Title: Glycine max ANNEXIN (Annexin)

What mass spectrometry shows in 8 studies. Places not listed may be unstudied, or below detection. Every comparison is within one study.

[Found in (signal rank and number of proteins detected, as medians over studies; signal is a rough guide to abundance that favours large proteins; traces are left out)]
* radicle: no. 71 of 3100 (1 study)
* root: no. 120 of 5500 (1 study)
* alternative protein food: no. 200 of 4300 (1 study)
* miso (microbial community with Glycine max): no. 130 of 1200 (1 study)
* tofu: no. 140 of 1300 (1 study)
* seed: no. 250 of 3500 (1 study)
* tempeh (microbial community with Glycine max): no. 400 of 1100 (1 study)
* leaf: no. 950 of 1900 (3 studies, 510 to 2300)

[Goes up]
* low phosphate vs high phosphate [first trifoliate leaves of soybean (Williams 82) seedlings grown hydroponically]: 2-fold (n=3)